**CLU Clusterin in Homo sapiens (entries 1 to 297 of 1188)**

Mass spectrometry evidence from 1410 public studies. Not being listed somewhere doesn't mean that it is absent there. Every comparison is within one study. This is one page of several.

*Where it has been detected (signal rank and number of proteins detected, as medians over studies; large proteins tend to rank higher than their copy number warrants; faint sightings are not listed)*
semen — no. 6 of 1300 (2 studies, 5 to 7)
lens capsule — no. 5 of 680 (2 studies, 3 to 7)
intervertebral disc — no. 6 of 750 (2 studies)
aortic valve — no. 14 of 3800 (1 study)
anterior lens capsule — no. 22 of 5500 (1 study)
epiretinal membrane — no. 11 of 1200 (1 study)
seminal plasma — no. 8 of 460 (2 studies, 7 to 8)
cartilage — no. 9 of 620 (1 study)
hepatocyte spheroids — no. 22 of 3200 (3 studies, 12 to 86)
inner limiting membrane — no. 11 of 670 (1 study)
cerebrospinal fluid — no. 12 of 650 (33 studies, middle half 9 to 18)
NP/inner annulus fibrosus — no. 15 of 990 (1 study)
inner annulus fibrosus — no. 15 of 970 (1 study)
intervertebral disc (Homo sapiens with Mycobacterium tuberculosis) — no. 18 of 1400 (1 study)
vitreous humor — no. 13 of 600 (4 studies, 3 to 60)
outer annulus fibrosus — no. 21 of 1500 (1 study)
tear fluid and conjunctival cells — no. 18 of 1100 (1 study)
nucleus pulposus — no. 12 of 450 (2 studies, 12 to 13)
sperm — no. 30 of 2600 (9 studies, middle half 9 to 56)
aqueous humor — no. 17 of 700 (7 studies, 7 to 26)
pancreatic islets — no. 44 of 4700 (3 studies, 29 to 910)
arterial media — no. 17 of 670 (1 study)
sweat — no. 20 of 920 (2 studies, 19 to 22)
articular cartilage — no. 17 of 630 (3 studies, 5 to 21)
seminal vesicle — no. 33 of 1800 (1 study)
thyroid gland — no. 53 of 4000 (3 studies, 30 to 88)
tear fluid — no. 36 of 1800 (9 studies, middle half 26 to 48)
lymph node — no. 39 of 2000 (1 study)
mitral valve — no. 39 of 1900 (2 studies, 8 to 70)
articular cartilage deep zone — no. 10 of 99 (1 study)
sonicate fluid — no. 46 of 1900 (2 studies, 17 to 74)
articular cartilage middle zone — no. 11 of 110 (1 study)
femoral artery — no. 64 of 3600 (1 study)
follicular fluid — no. 26 of 590 (2 studies)
liver spheroids — no. 66 of 3700 (2 studies, 59 to 72)
dental pulp — no. 32 of 870 (1 study)
metastatic pancreatic ductal adenocarcinoma tumor — no. 94 of 7000 (1 study)
retinal pigment epithelium — no. 96 of 7100 (1 study)
mural thrombus — no. 49 of 1700 (1 study)
breast milk — no. 20 of 270 (2 studies, 17 to 24)
midbrain organoids — no. 82 of 4400 (2 studies, 78 to 87)
amniotic fluid cells — no. 53 of 1800 (3 studies, 50 to 850)
surgical drain fluid — no. 56 of 1700 (1 study)
infrarenal aorta — no. 66 of 2300 (1 study)
adrenal medulla — no. 68 of 2400 (1 study)
carotid atherosclerotic plaque — no. 76 of 3000 (2 studies, 65 to 88)
ocular surface — no. 58 of 1600 (1 study)
carotid artery — no. 52 of 1200 (2 studies, 41 to 64)
thoracic aorta — no. 120 of 6800 (1 study)
alveolar type 2 epithelial cells — no. 78 of 2600 (1 study)
glioblastoma — no. 110 of 4300 (6 studies, 59 to 2800)
glioblastoma tumor — no. 95 of 3100 (1 study)
bronchoalveolar lavage fluid — no. 74 of 1800 (5 studies, 57 to 250)
synovial fluid — no. 31 of 310 (3 studies, 27 to 45)
urine — no. 48 of 670 (17 studies, middle half 37 to 78)
bile — no. 84 of 2000 (2 studies, 53 to 110)
exocrine pancreas parenchyma — no. 92 of 2500 (1 study)
liver metastasis — no. 160 of 7000 (1 study)
motor cortex — no. 110 of 3000 (1 study)
blood plasma (Homo sapiens with Severe acute respiratory syndrome coronavirus 2) — no. 33 of 290 (1 study)
uterine fluid — no. 96 of 2400 (1 study)
olfactory mucosa — no. 110 of 3300 (1 study)
muscle-tendon tissue — no. 110 of 3000 (1 study)
brainstem organoids — no. 110 of 3000 (1 study)
gingival crevicular fluid (Homo sapiens with microbial community) — no. 100 of 2500 (1 study)
blood serum — no. 38 of 310 (37 studies, middle half 28 to 48)
iPSC-derived retinal pigment epithelium — no. 190 of 7600 (1 study)
ovarian tumor — no. 190 of 7300 (3 studies, 190 to 740)
platelets — no. 120 of 3100 (7 studies, 97 to 200)
synovial membrane — no. 190 of 7000 (1 study)
palmar fascia — no. 30 of 160 (1 study)
trigeminal ganglion — no. 110 of 2300 (1 study)
abdominal aorta — no. 58 of 600 (1 study)
bronchoalveolar lavage fluid (Homo sapiens with Severe acute respiratory syndrome coronavirus 2) — no. 65 of 720 (1 study)
blood plasma — no. 43 of 310 (80 studies, middle half 36 to 52)
stem cell-derived islets — no. 170 of 4700 (1 study)
adrenal gland — no. 190 of 6300 (3 studies, 120 to 360)
right atrial appendage — no. 150 of 3900 (1 study)
pancreatic neuroendocrine neoplasm — no. 210 of 7000 (1 study)
craniopharyngioma — no. 150 of 3600 (1 study)
cortical organoids — no. 180 of 4800 (5 studies, 110 to 430)
exhaled breath condensate — no. 42 of 270 (1 study)
cartilage chondrocytes — no. 140 of 3100 (1 study)
platelet-rich fibrin — no. 35 of 180 (1 study)
QBI-293 cells — no. 220 of 7000 (1 study)
bile duct — no. 140 of 2800 (2 studies, 100 to 170)
drain fluid — no. 100 of 1500 (1 study)
pancreatic tumor — no. 190 of 5100 (4 studies, 130 to 290)
annulus fibrosus — no. 27 of 100 (1 study)
tonsil — no. 160 of 3600 (2 studies)
glomerulus — no. 110 of 1600 (6 studies, 43 to 200)
paraganglioma — no. 160 of 3500 (1 study)
blood — no. 86 of 950 (3 studies, 84 to 320)
LGG275 astrocytoma cells — no. 200 of 5300 (1 study)
sputum — no. 88 of 960 (5 studies, 34 to 680)
lung tumor — no. 200 of 4700 (5 studies, 120 to 970)
thyroid — no. 130 of 1900 (3 studies, 43 to 130)
seroma fluid — no. 42 of 210 (1 study)
high-grade glioma — no. 170 of 3500 (2 studies, 150 to 200)
exhaled breath condensate (Homo sapiens with Mycobacterium tuberculosis) — no. 46 of 240 (1 study)
telencephalic organoids — no. 230 of 5900 (1 study)
iPSC-derived skeletal muscle cells — no. 100 of 1200 (1 study)
pancreatic tumor stroma — no. 130 of 1900 (1 study)
naive T cells — no. 220 of 5400 (1 study)
coronary artery — no. 89 of 880 (1 study)
lung fibroblasts on scaffold — no. 60 of 390 (1 study)
articular cartilage superficial zone — no. 34 of 120 (1 study)
lymph node perfusate — no. 120 of 1500 (1 study)
cortex-derived Silk-Ovarioids — no. 75 of 580 (1 study)
pleura — no. 230 of 5500 (1 study)
honeycomb cyst airway — no. 190 of 3500 (1 study)
pancreatic stroma — no. 140 of 2000 (1 study)
CA1 region of hippocampus — no. 240 of 5300 (1 study)
ovarian carcinoma — no. 220 of 4400 (1 study)
articular chondrocytes — no. 300 of 7200 (1 study)
nasal secretions — no. 140 of 1400 (1 study)
blood platelets — no. 160 of 1900 (3 studies, 120 to 180)
patient-derived tumoroids — no. 300 of 6600 (1 study)
skull — no. 240 of 4200 (2 studies, 200 to 280)
medulla-derived Silk-Ovarioids — no. 90 of 580 (1 study)
skeletal muscle organoids — no. 120 of 920 (1 study)
melanoma — no. 300 of 6100 (2 studies, 220 to 380)
cord blood plasma — no. 47 of 150 (1 study)
lung — no. 210 of 2900 (12 studies, middle half 140 to 250)
differentiated neurons — no. 220 of 3200 (1 study)
perirhinal cortex — no. 280 of 4900 (1 study)
cardiac organoids — no. 290 of 5200 (2 studies, 250 to 330)
placental villi — no. 230 of 3200 (1 study)
meninges — no. 220 of 2800 (2 studies, 59 to 380)
intracranial artery — no. 85 of 420 (1 study)
intestine — no. 200 of 2200 (1 study)
glomeruli — no. 150 of 1200 (4 studies, 56 to 260)
entorhinal cortex — no. 290 of 4800 (1 study)
gingival crevicular fluid — no. 130 of 880 (1 study)
middle temporal gyrus — no. 240 of 3200 (1 study)
cerebrospinal fluid (Homo sapiens with Streptococcus pneumoniae) — no. 56 of 160 (1 study)
thrombus — no. 180 of 1800 (2 studies, 160 to 210)
left ventricle myocardium — no. 230 of 2700 (3 studies, 200 to 1100)
gastric tumor stroma — no. 180 of 1500 (1 study)
neural stem cell spheroids — no. 230 of 2600 (1 study)
embryoid bodies — no. 390 of 7200 (1 study)
jaw bone — no. 63 of 190 (1 study)
prostate tumor orthograft (Homo sapiens with Mus musculus) — no. 250 of 3000 (1 study)
skeletal muscle interstitial fluid — no. 93 of 380 (1 study)
kidney organoids — no. 300 of 3800 (2 studies, 110 to 480)
anus — no. 240 of 2600 (1 study)
ECRF24 cells — no. 280 of 3300 (1 study)
colon submucosa/wall — no. 270 of 3000 (1 study)
iPSC-derived midbrain progenitor cells — no. 400 of 6700 (1 study)
prostate — no. 250 of 2500 (5 studies, 170 to 350)
meningioma — no. 170 of 1100 (3 studies, 93 to 210)
uterosacral ligament — no. 150 of 870 (1 study)
lens — no. 150 of 880 (2 studies, 43 to 260)
gastric tumor tissue immune cells — no. 210 of 1600 (1 study)
ovary — no. 310 of 3600 (2 studies, 79 to 550)
subcutaneous adipose tissue — no. 290 of 3100 (4 studies, 160 to 390)
melanoma tumor — no. 280 of 2700 (1 study)
dermis — no. 260 of 2300 (3 studies, 76 to 1000)
breast — no. 260 of 2300 (6 studies, 160 to 480)
sensorimotor cortex — no. 310 of 3200 (1 study)
myospheres — no. 280 of 2500 (1 study)
left atrium — no. 410 of 5300 (1 study)
cerebral organoids — no. 430 of 5700 (8 studies, middle half 200 to 540)
brain — no. 380 of 4500 (4 studies, 94 to 450)
saliva — no. 140 of 640 (12 studies, middle half 130 to 180)
breast tumor — no. 320 of 3200 (9 studies, middle half 310 to 510)
lung adenocarcinoma cells — no. 440 of 5600 (3 studies, 350 to 2800)
iris — no. 300 of 2800 (1 study)
internal thoracic artery endothelial cells — no. 320 of 3000 (1 study)
spleen — no. 340 of 3200 (1 study)
temporal lobe — no. 380 of 3800 (1 study)
appendix — no. 280 of 2000 (1 study)
endothelial colony forming cells — no. 560 of 8300 (1 study)
occipital artery — no. 400 of 4200 (1 study)
parietal cortex — no. 380 of 3700 (1 study)
nasal mucosa — no. 310 of 2400 (2 studies, 170 to 440)
pancreatic tumor epithelium — no. 350 of 3200 (1 study)
heart — no. 310 of 2400 (6 studies, 20 to 630)
occipital cortex — no. 390 of 3800 (1 study)
sural nerve — no. 190 of 920 (1 study)
decidua — no. 280 of 1900 (1 study)
metastatic tumor — no. 300 of 2100 (1 study)
kidney tubulointerstitium — no. 540 of 6800 (1 study)
leukocytes — no. 200 of 880 (1 study)
dentin — no. 72 of 120 (1 study)
stem cell-derived cerebral organoids — no. 500 of 5600 (1 study)
dermal interstitial fluid — no. 240 of 1300 (1 study)
fibroblastic foci — no. 300 of 2000 (2 studies, 290 to 320)
kidney cortex — no. 460 of 4600 (2 studies, 300 to 620)
interventricular septum — no. 500 of 5400 (1 study)
wound fluid — no. 190 of 750 (1 study)
peripheral nerve — no. 150 of 450 (1 study)
kidney — no. 360 of 2700 (10 studies, middle half 290 to 470)
temporal cortex — no. 480 of 4800 (2 studies, 450 to 510)
mature scar — no. 260 of 1400 (1 study)
right atrium — no. 510 of 5200 (2 studies, 500 to 510)
TT cells — no. 630 of 8100 (1 study)
cerebral cortex — no. 480 of 4600 (6 studies, 380 to 1200)
brainstem — no. 460 of 4000 (1 study)
iPSC-derived cardiomyocyte differentiation culture — no. 480 of 4400 (1 study)
cerebral arteries — no. 150 of 430 (1 study)
kidney stone — no. 150 of 400 (1 study)
placental villi (Homo sapiens with Zika virus) — no. 420 of 3200 (1 study)
vertebra — no. 560 of 5700 (1 study)
iPSC-derived midbrain dopaminergic neurons — no. 620 of 6800 (2 studies, 560 to 670)
choroid plexus organoids — no. 590 of 6300 (1 study)
mammary gland — no. 230 of 950 (1 study)
kidney tubules — no. 540 of 5000 (1 study)
iPSC-derived cardioids — no. 520 of 4600 (1 study)
left atrial appendage — no. 360 of 2200 (1 study)
cerebellum — no. 470 of 3700 (5 studies, 310 to 590)
placenta — no. 310 of 1600 (3 studies, 64 to 900)
visceral adipose tissue — no. 370 of 2300 (3 studies, 340 to 390)
hippocampus — no. 510 of 4100 (4 studies, 280 to 610)
medulla oblongata — no. 430 of 2900 (1 study)
differentiated neural progenitor cells — no. 620 of 5900 (1 study)
skin — no. 340 of 1800 (15 studies, middle half 260 to 420)
medulloblastoma — no. 720 of 7700 (2 studies, 710 to 730)
premotor cortex — no. 500 of 3700 (1 study)
medulloblastoma tumor — no. 760 of 8300 (1 study)
amygdala — no. 350 of 1700 (1 study)
olfactory bulb — no. 460 of 3000 (2 studies, 420 to 500)
tubulointerstitium — no. 300 of 1300 (1 study)
substantia nigra — no. 480 of 3200 (4 studies, 450 to 850)
vertebral bone — no. 160 of 360 (1 study)
pancreatic β-like cell spheroids — no. 420 of 2400 (1 study)
neural retina — no. 250 of 810 (1 study)
dorsolateral prefrontal cortex — no. 470 of 2800 (1 study)
tumor — no. 700 of 6200 (1 study)
skull bone marrow — no. 590 of 4300 (1 study)
frontal cortex — no. 530 of 3500 (6 studies, 400 to 770)
exocrine pancreas — no. 680 of 5800 (2 studies, 620 to 740)
Huh7 cells (Homo sapiens with SARS coronavirus) — no. 720 of 6500 (1 study)
oral squamous cell carcinoma — no. 610 of 4600 (1 study)
liver endothelial cells — no. 840 of 8400 (1 study)
temporal artery — no. 600 of 4200 (1 study)
colon — no. 620 of 4300 (9 studies, middle half 370 to 1100)
white matter — no. 430 of 2000 (6 studies, 320 to 1200)
pancreatic duct-like organoids — no. 690 of 5200 (2 studies, 370 to 1000)
oral squamous cell carcinoma tissue — no. 400 of 1700 (1 study)
pancreas — no. 590 of 3600 (6 studies, 140 to 2700)
ChiPS4 cells — no. 620 of 3900 (1 study)
air-liquid interface bronchial epithelial cultures (Homo sapiens with Rhinovirus C) — no. 440 of 1900 (1 study)
left ventricle — no. 710 of 5000 (5 studies, 410 to 1100)
vertebral bone marrow — no. 280 of 760 (1 study)
iPSC-derived astrocytes — no. 850 of 6800 (4 studies, 200 to 3000)
peritoneum — no. 180 of 320 (1 study)
Huh7 cells (Homo sapiens with Dengue virus) — no. 440 of 1800 (1 study)
urinary bladder — no. 580 of 3100 (2 studies, 150 to 1000)
dorsal subventricular zone — no. 300 of 770 (1 study)
liver — no. 740 of 4700 (21 studies, middle half 430 to 890)
head and neck squamous cell carcinoma tumor — no. 1000 of 9200 (1 study)
colorectal tumor — no. 700 of 4000 (5 studies, 440 to 1100)
brain organoids (Homo sapiens with Oropouche virus) — no. 800 of 5200 (1 study)
LPS141 cells — no. 900 of 6600 (1 study)
upper respiratory tract swabs (Homo sapiens with Severe acute respiratory syndrome coronavirus 2) — no. 390 of 1200 (1 study)
colon mucosa — no. 690 of 3700 (4 studies, 480 to 840)
lung alveoli — no. 460 of 1700 (1 study)
chorionic villus — no. 300 of 680 (1 study)
stratum corneum — no. 700 of 3500 (1 study)
alveoli — no. 440 of 1400 (1 study)
testis — no. 740 of 3900 (2 studies, 180 to 1300)
dentate gyrus — no. 830 of 4900 (1 study)
trophoblast stem cells — no. 860 of 5200 (2 studies, 650 to 1100)
Burkitt lymphoma tumor — no. 830 of 4900 (1 study)
vestibular schwannoma — no. 280 of 530 (1 study)
infected red blood cells (Plasmodium falciparum with Homo sapiens) — no. 520 of 1900 (1 study)
saliva (microbial community with Homo sapiens) — no. 430 of 1200 (2 studies, 130 to 720)
lung airway cells — no. 470 of 1500 (1 study)
endometrium — no. 770 of 4000 (1 study)
Purkinje cells — no. 710 of 3400 (1 study)
amnion — no. 560 of 2100 (1 study)
heart left ventricle — no. 680 of 3100 (5 studies, 420 to 840)
intestinal organoid monolayers (Homo sapiens with microbial community) — no. 980 of 6300 (1 study)
maternal-fetal contact region — no. 430 of 1200 (1 study)
peripheral blood mononuclear cells — no. 970 of 6100 (4 studies, 190 to 1300)
iPSC-derived astrocytes (Homo sapiens with JC polyomavirus) — no. 1100 of 7600 (1 study)
blood outgrowth endothelial cells — no. 1200 of 8300 (1 study)
ReN-derived astrocytes — no. 620 of 2300 (1 study)
DKFZ-BT66 cells — no. 980 of 5700 (1 study)
nasal epithelium ALI culture — no. 850 of 4300 (1 study)
retina — no. 840 of 4100 (2 studies, 230 to 1500)
skin dermal-epidermal junction — no. 400 of 920 (1 study)
embryo — no. 460 of 1200 (1 study)
22Rv1 cells — no. 960 of 5100 (8 studies, middle half 630 to 2200)
breast lobules — no. 400 of 900 (1 study)
chorionic villi — no. 450 of 1100 (2 studies, 270 to 640)
inner foreskin — no. 330 of 580 (1 study)
cerebellar white matter — no. 400 of 890 (1 study)
valve interstitial cells — no. 1200 of 7600 (1 study)
prefrontal cortex — no. 560 of 1600 (3 studies, 320 to 700)
glioblastoma primary cells — no. 770 of 3200 (1 study)
small airway — no. 710 of 2600 (1 study)
epithelium overlying fibroblastic foci — no. 690 of 2500 (1 study)
cerebral thrombus — no. 320 of 530 (1 study)
hippocampal graft (Homo sapiens with Mus musculus) — no. 1200 of 7600 (1 study)
induced hepatocytes — no. 1100 of 5900 (1 study)